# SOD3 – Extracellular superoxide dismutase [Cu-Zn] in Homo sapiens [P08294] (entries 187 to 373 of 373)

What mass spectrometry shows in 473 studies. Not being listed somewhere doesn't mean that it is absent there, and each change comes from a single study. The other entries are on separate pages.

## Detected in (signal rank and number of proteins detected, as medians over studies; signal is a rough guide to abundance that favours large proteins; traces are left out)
vertebra bone marrow | no. 2700 of 5400 (1 study)
myotubes | no. 2600 of 4800 (1 study)
liver | no. 2600 of 4700 (14 studies, middle half 2000 to 2900)
stem cell-derived cardiomyocyte aggregates | no. 2400 of 4000 (1 study)
jejunal enteroids | no. 3200 of 6700 (1 study)
head and neck squamous cell carcinoma tumor | no. 3800 of 9200 (1 study)
SaOS-2 cells | no. 2900 of 5400 (2 studies, 2500 to 3300)
premotor cortex | no. 2500 of 3700 (1 study)
parietal cortex | no. 2500 of 3700 (1 study)
occipital cortex | no. 2500 of 3800 (1 study)
midbrain organoids | no. 3200 of 6300 (1 study)
cerebellum | no. 2500 of 3800 (1 study)
ovarian carcinoma | no. 2800 of 4400 (1 study)
valve interstitial cells | no. 3700 of 7600 (1 study)
kidney tubulointerstitium | no. 3500 of 6800 (1 study)
substantia nigra | no. 3100 of 5200 (1 study)
synovial fibroblasts | no. 3500 of 6000 (1 study)
prefrontal cortex | no. 3400 of 5100 (2 studies, 860 to 5900)
hESC-derived organoids | no. 4000 of 7200 (1 study)
temporal cortex | no. 3500 of 5300 (1 study)
glioblastoma | no. 4400 of 8300 (2 studies, 2700 to 6100)
lentoid bodies | no. 4600 of 8700 (1 study)
jejunal enterocytes | no. 3900 of 6200 (1 study)
transplanted colon organoids | no. 4200 of 6700 (1 study)
EBC-1 cells | no. 4500 of 7100 (1 study)
iPSC-derived cardiomyocytes | no. 4400 of 6500 (3 studies, 4300 to 6700)
enteroids | no. 4300 of 6300 (1 study)
Calu-3 cells | no. 4700 of 7400 (1 study)
iPSC-derived retinal pigment epithelium | no. 5100 of 7600 (1 study)
induced pluripotent stem cells | no. 5300 of 8000 (1 study)
NCI-H660 cells | no. 6100 of 9500 (1 study)
mammary xenograft tumor (Homo sapiens with Mus musculus) | no. 5700 of 8300 (1 study)
LS180 cells | no. 6600 of 11000 (1 study)
embryoid bodies | no. 6200 of 8900 (1 study)

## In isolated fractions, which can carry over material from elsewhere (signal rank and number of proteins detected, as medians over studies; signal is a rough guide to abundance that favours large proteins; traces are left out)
articular cartilage explants, culture medium | no. 10 of 460 (1 study)
aorta, heparin cation exchange peak | no. 46 of 1900 (1 study)
aorta, anion exchange early peak | no. 55 of 1200 (1 study)
aorta, whole extract | no. 69 of 1200 (1 study)
aorta, anion exchange late peak | no. 69 of 1200 (1 study)
adipocytes, culture medium | no. 98 of 1600 (1 study)
cerebrospinal fluid, depleted of abundant proteins | no. 71 of 750 (3 studies, 65 to 84)
urine, extracellular vesicles | no. 130 of 2200 (4 studies, 96 to 200)
ASC52telo cells, extracellular vesicles | no. 170 of 3700 (1 study)
cerebrospinal fluid, extracellular vesicles | no. 100 of 1300 (1 study)
colorectal cancer organoids, culture medium | no. 170 of 3700 (1 study)
HCC4018 cells, culture medium | no. 110 of 1500 (1 study)
atherosclerotic plaque, culture medium | no. 69 of 470 (1 study)
glioblastoma cells, culture medium | no. 160 of 2300 (1 study)
osteochondral explant culture medium, culture medium | no. 75 of 450 (1 study)
palmar fascia, culture medium | no. 42 of 140 (1 study)
LNCaP cells, extracellular vesicles | no. 250 of 3800 (1 study)
breast fibroblasts, extracellular vesicles | no. 160 of 1100 (1 study)
synovial fluid, depleted of abundant proteins | no. 95 of 350 (1 study)
LoVo cells, culture medium | no. 240 of 2100 (1 study)
aqueous humor, depleted of abundant proteins | no. 120 of 530 (1 study)
cerebrospinal fluid, bead-enriched fraction | no. 160 of 880 (1 study)
amniotic fluid, depleted of abundant proteins (Homo sapiens with Human cytomegalovirus) | no. 160 of 960 (1 study)
lung, insoluble fraction | no. 200 of 1400 (1 study)
MDA-MB-231 cells, extracellular vesicles | no. 250 of 2000 (2 studies, 240 to 260)
adipose-derived mesenchymal stromal cells, culture medium | no. 170 of 860 (3 studies, 51 to 920)
dermis, salt-extractable matrix | no. 150 of 640 (1 study)
skin, cellular extract | no. 240 of 1500 (1 study)
T-47D cells, extracellular vesicles | no. 180 of 690 (1 study)
blood serum, depleted of abundant proteins | no. 220 of 1100 (3 studies, 200 to 290)
cerebral organoids, extracellular vesicles | no. 240 of 1300 (1 study)
aortic valve, core matrisome extract | no. 190 of 740 (1 study)
PANC-1 cells, extracellular vesicles | no. 360 of 2500 (1 study)
blood plasma, depleted of abundant proteins | no. 350 of 2200 (5 studies, 210 to 600)
amniotic fluid, extracellular vesicles | no. 490 of 3400 (2 studies, 320 to 670)
myotubes, culture medium | no. 430 of 2500 (1 study)
glomerulus, extracellular matrix-enriched fraction | no. 300 of 1100 (1 study)
stem cells from human exfoliated deciduous teeth, culture medium | no. 430 of 2100 (1 study)
MDA-MB-231 cells, culture medium | no. 470 of 2300 (2 studies, 420 to 530)
dental pulp stem cells, culture medium | no. 470 of 2300 (1 study)
iPSC-derived cardiomyocytes, culture medium | no. 390 of 1500 (1 study)
lung, soluble fraction | no. 500 of 2300 (1 study)
dermal fibroblasts, culture medium | no. 400 of 1500 (2 studies, 90 to 710)
bone marrow mesenchymal stromal cells, culture medium | no. 460 of 1900 (1 study)
cerebral cortex, microvessels | no. 920 of 6100 (1 study)
PC-3 cells, extracellular vesicles | no. 870 of 3600 (1 study)
LS1034 cells, culture medium | no. 1300 of 5700 (1 study)
engineered vascular tissue, soluble extract | no. 1800 of 8100 (1 study)

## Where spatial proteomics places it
plasma membrane | SGBS adipocytes

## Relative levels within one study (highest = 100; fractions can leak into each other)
ovary cancer cell lines 100, central nervous system cancer cell lines 26, bone cancer cell lines 16, prostate cancer cell lines 14, down to thyroid cancer cells 1
HCC1569 cells 100, HCC1187 cells 29, BT-549 cells 29, HCC1937 cells 28, down to LCC2 cells 18
A375 cells 100, SH-4 cells 5, G-361 cells 3, SK-MEL-1 cells 2, down to RPMI-7951 cells 2
foreskin fibroblasts 100
skull 100, pelvis 36, vertebra 35
white adipose tissue 100, adipocytes 9, stromal vascular fraction 7
cancer-associated fibroblasts culture medium 100, colorectal cancer cell lines culture medium 13, pancreatic cancer cell lines culture medium 10, lung cancer cell lines culture medium 10
NCI-H1975 cells culture medium 100, NCI-H1437 cells culture medium 94
IGROV1 cells 100
gastric tumor stroma 100, gastric tumor tissue immune cells 29, gastric tumor tissue 5
fractions of aorta: heparin cation exchange peak 100, whole extract 41, anion exchange late peak 37
fractions of MDA-MB-231 cells: large extracellular vesicles 100, motile vesicles 11, small extracellular vesicles 6, blebbisomes 5

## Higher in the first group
6 Gy irradiation (48 h) vs untreated, in PBRM1 knockout cells — human 1BR3-hTERT immortalized fibroblasts — 3.5x (n=2)
A922500 (DGAT1 inhibitor, 72 h) vs untreated — human A375 melanoma cells — 1.8x (n=3)
Alzheimer's disease vs age-matched controls — angular gyrus of human brain, sarkosyl-insoluble fraction — 1.6x (n=44)
osteogenic induction for 14 days vs growth medium (day 0), mock control cells — human ASC/TERT1 adipose-derived mesenchymal stem cells carrying an empty vector — 38x (n=3)
3 months postpartum vs third trimester of pregnancy — serum from mothers in a mother-infant cohort — 2.4x (n=22)
conversion into adipocyte-like cells vs non-converted fibroblasts — normal human dermal fibroblasts cultured in vitro — 6x (n=6)
embryoid body differentiation vs undifferentiated stem cells — embryoid bodies differentiated from human HS980 embryonic stem cells vs human HS980 embryonic stem cells — 2.6x (n=3)
10 uM niclosamide vs DMSO — human foreskin fibroblasts (HFF) — quantified only in Niclosamide 10 (n=3, technical repeats)
cerebral amyloid angiopathy vs non-demented controls (Braak 0-3) — frontal cortex tissue homogenates from human donors — 1.5x (n=5)
replicative senescent vs proliferative — total lysate of human IMR90 lung fibroblasts — 1.6x (n=4)
replicative senescent vs proliferative cells — human IMR90 lung fibroblasts — 1.9x (n=4)
day 9 of differentiation vs day 0 iPSCs — human Ff-I01 iPSCs differentiated into hepatocyte-like cells in 2D culture — 2.8x (n=3)
day 11 of differentiation vs day 0 iPSCs — human Ff-I01 iPSCs differentiated into hepatocyte-like cells in 2D culture — 1.8x (n=3)
day 13 of differentiation vs day 0 iPSCs — human Ff-I01 iPSCs differentiated into hepatocyte-like cells in 2D culture — 3.1x (n=3)
severe alcohol-related hepatitis vs healthy liver — RIPA-soluble protein fraction of human liver tissue — 4x (n=11)
alcohol-related cirrhosis vs healthy liver — RIPA-soluble protein fraction of human liver tissue — 5.3x (n=11)
25% cell-free amniotic fluid vs none, both with TGFb — human LX2 hepatic stellate cells — 2.4x (n=3)
palbociclib (7 days) vs DMSO, in serum-containing medium — human MDA-MB-231 breast cancer cells — 2.1x (n=2)
palbociclib (7 days) vs DMSO, serum-free medium for the last 24 h — human MDA-MB-231 breast cancer cells — 1.6x (n=3)
day 10 vs day 1 of differentiation, without IGF1 — primary human myotubes differentiated in culture from skeletal muscle myoblasts in serum-free medium — 2.7x (n=4)
PC3 prostate cancer cells vs benign RWPE-1 cells, both in MEM — human PC3 prostate cancer cells vs human RWPE-1 benign prostate epithelial cells — quantified only in PC3 (n=3)
abrocitinib 4 weeks vs before treatment, lesional skin — skin tape strips from adults with moderate-to-severe atopic dermatitis, abrocitinib arm — 2.4x (n=11)
leiomyosarcoma vs undifferentiated pleomorphic sarcoma — formalin-fixed paraffin-embedded soft tissue sarcoma tumours from patients — 5x (n=10)
early-onset Alzheimer's disease vs age-matched cognitively unimpaired younger controls — post-mortem middle temporal lobe grey matter from human donors — 2.5x (n=11)
late-onset Alzheimer's disease vs age-matched cognitively unimpaired older controls — post-mortem middle temporal lobe grey matter from human donors — 1.6x (n=31)
Sertoli cell only syndrome vs obstructive azoospermia with normal spermatogenesis — formalin-fixed paraffin-embedded testis biopsies from men with azoospermia — 4.2x (n=9)
severe obesity vs non-obese controls — visceral abdominal adipose tissue of adults — 1.7x (n=16)
MS chronic inactive lesion vs control white matter — laser-microdissected formalin-fixed post-mortem human brain tissue — 3.7x (n=3)

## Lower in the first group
PeS-9 (4 µM, 48 h) vs DMSO vehicle — human 22Rv1 prostate cancer cells — 2.3x (n=3)
riboflavin-deficient vs 1 µM riboflavin medium, 144 h — human A375 melanoma cells — 4x (n=5)
adrenocortical tumour vs normal adrenal tissue — adrenal gland tissue from children — 4.8x (n=32)
triple-negative breast tumor vs matched adjacent non-tumor tissue — surgically resected breast tissue from patients with triple-negative breast cancer — 18x (n=9)
SARS-CoV-2 infection (24 h) vs mock — human Calu-3 cells — 2x (n=3)
complicated lesion vs healthy artery — human carotid artery tissue — 120x (n=5)
development group (neonates and infants) vs children and adults — brain microvessels isolated from post-mortem human cortex — 17x (n=10)
0.1% blood spike-in vs no blood — cerebrospinal fluid from human donors — 1.5x (n=4)
subarachnoid hemorrhage vs control — cerebrospinal fluid from human patients — 1.6x (n=4)
primary colorectal carcinoma vs normal adjacent mucosa — colon tissue of patients with metastatic colorectal cancer — 6.9x (n=4)
colorectal cancer tumor vs adjacent normal tissue — colon tissue from colorectal cancer patients — 2.5x (n=45)
differentiated cells vs stem cells — differentiated epithelial cells of human colon organoids grown in vitro vs stem cells of human colon organoids grown in vitro — 2x (n=3)
colorectal adenocarcinoma vs matched benign colonic mucosa — colorectal adenocarcinoma tissue of colorectal cancer patients vs colonic mucosa of colorectal cancer patients — 3.5x (n=15)
3D bioreactor vs 2D plate culture, exomeres — conditioned medium of human DiFi colorectal cancer cells — quantified only in Exomere 2D (n=3)
3D bioreactor vs 2D plate culture, supermeres — conditioned medium of human DiFi colorectal cancer cells — 5.3x (n=3)
toxic epidermal necrolysis vs healthy skin — pan-cytokeratin-positive keratinocytes laser-microdissected from FFPE skin biopsies of people — 4.2x (n=5)
LAMP2A knockdown vs control — patient-derived human glioblastoma stem cells — 3x (n=4)
5 µM FRB44 vs untreated — patient-derived GNS166 glioma stem cells cultured as adherent neural stem cell cultures — 1.8x (n=4)
5 µM FRB56 vs untreated — patient-derived GNS166 glioma stem cells cultured as adherent neural stem cell cultures — 2x (n=4)
HCMV infection (72 h) vs mock, in ZAP knockout cells — human HFF-1 foreskin fibroblasts — 1.7x (n=4)
iPSC 201B7 vs parental dermal fibroblasts — human induced pluripotent stem cells 201B7 vs human dermal fibroblasts HDF1388 in culture — 24x (n=3)
aneurysm tissue without thrombus vs control aorta — infrarenal abdominal aorta tissue from human adults — 7.1x (n=5)
lesional vs non-lesional skin of psoriasis patients — laser-microdissected inner epidermis (excluding stratum corneum) of human skin biopsies — 2.8x (n=8)
lesional psoriasis skin vs healthy control skin — laser-microdissected inner epidermis (excluding stratum corneum) of human skin biopsies — 3.1x (n=8)
liver metastasis vs normal adjacent colon mucosa — liver tissue of patients with metastatic colorectal cancer vs colon tissue of patients with metastatic colorectal cancer — 8.3x (n=4)
compound T (48 h) vs DMSO — human LNCaP cells — 2x (n=3)
lung adenocarcinoma vs matched adjacent normal lung — surgically resected lung tissue from lung adenocarcinoma patients — 2.9x (n=22)
lung tumor vs normal tumor-adjacent tissue — lung tissue of non-small cell lung cancer patients — 2.8x (n=25)
IFNγ (250 U/ml, 48 h) vs untreated — human MD55A3 melanoma cells — 15x (n=2)
IGF1 supplementation vs none, day 7 of differentiation — primary human myotubes differentiated in culture from skeletal muscle myoblasts in serum-free medium — 2x (n=4)
IGF1 supplementation vs none, day 8 of differentiation — primary human myotubes differentiated in culture from skeletal muscle myoblasts in serum-free medium — 2.2x (n=4)
IGF1 supplementation vs none, day 9 of differentiation — primary human myotubes differentiated in culture from skeletal muscle myoblasts in serum-free medium — 2.3x (n=4)
IGF1 supplementation vs none, day 10 of differentiation — primary human myotubes differentiated in culture from skeletal muscle myoblasts in serum-free medium — 2.8x (n=4)
pancreatic ductal adenocarcinoma vs normal — formalin-fixed paraffin-embedded pancreas tissue from people — 1.8x (n=9)
10 µM TBBPA vs DMSO (8 days) — in vitro differentiated human SGBS adipocytes — 1.9x (n=4)
10 µM TCBPA vs DMSO (8 days) — in vitro differentiated human SGBS adipocytes — 2x (n=4)
psoriatic lesional skin vs healthy skin — skin biopsies of human volunteers and psoriasis patients — 2.3x (n=5)
lesional vs normally looking skin of psoriasis patients — skin biopsies of human volunteers and psoriasis patients — 2.1x (n=5)
2 days after wounding vs 1 day after wounding — full-thickness skin biopsies from leg wounds of healthy older adults — 2x (n=14)
7 days after wounding vs 1 day after wounding — full-thickness skin biopsies from leg wounds of healthy older adults — 4x (n=14)
hypoxia vs normoxia, both at pH 6.4 — human SW1222 colorectal cancer cells — 3.5x (n=3)
CKD stage 5 vs healthy controls — urine of adult people — 6.1x (n=6)
CKD stage 5 vs CKD stage 1 — urine of adult people — 5.1x (n=9)
fibroid vs myometrium — uterine fibroid tissue from women undergoing surgery vs uterine myometrium tissue from women undergoing surgery for uterine fibroids — 1.4x (n=39)
proliferative diabetic retinopathy vs idiopathic epiretinal membrane — vitreous humor of patients undergoing vitrectomy, depleted of abundant proteins — 2.4x (n=4)

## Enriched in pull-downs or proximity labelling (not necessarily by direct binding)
AHA-labeled newly synthesized protein enrichment vs methionine-only negative control, both untreated — newly synthesized proteins enriched by click chemistry from culture medium of human A375 melanoma cells — quantified only in AHA control (n=4)

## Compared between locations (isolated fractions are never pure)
embryonal carcinoma cells vs foreskin fibroblasts — Homo sapiens — quantified only in Fibroblasts (n=3)
anion exchange early peak vs protein extract — guanidine-HCl extracts of thoracic aortic aneurysm tissue from patients — 1.7x higher (n=3)
anion exchange late peak vs early peak — guanidine-HCl extracts of thoracic aortic aneurysm tissue from patients — 1.7x lower (n=3)
heparin cation exchange peak vs protein extract — guanidine-HCl extracts of thoracic aortic aneurysm tissue from patients — 2.3x higher (n=4)
CAF secretome vs colorectal cancer cell secretome — Homo sapiens culture medium — 3.7x higher (n=9)
exomeres vs extracellular vesicle pellet, 2D culture — conditioned medium of human DiFi colorectal cancer cells — 6.2x higher (n=3)
supermeres vs extracellular vesicle pellet, 2D culture — conditioned medium of human DiFi colorectal cancer cells — 5.7x higher (n=3)
embryonic stem cells vs foreskin fibroblasts — Homo sapiens — quantified only in Fibroblasts (n=3)
tumor cell regions vs cancer-associated fibroblast regions — Homo sapiens — 19x lower (n=3)
hepatic stellate cells vs hepatocytes — Homo sapiens — quantified only in Stellate cells (n=3)
left atrium vs left ventricle — human heart tissue biopsies from patients undergoing mitral valve surgery — 4.1x higher (n=3)
stroma vs tumor epithelium — Homo sapiens — 4.8x higher (n=15)
skull vs pelvis — Homo sapiens — 2.8x higher (n=15)
skull vs vertebra — Homo sapiens — 2.9x higher (n=15)
tumor cell compartment vs stroma compartment, primary tumor — Homo sapiens — 7.3x lower (n=12)
fibroblast-like synoviocytes vs mesenchymal stromal cells — Homo sapiens — 5x higher (n=5)
type 2 vs type 1 fibres, before training — Homo sapiens — 5.6x lower (n=4)
whole adipose tissue vs stromal vascular fraction — Homo sapiens — 15x higher (n=7)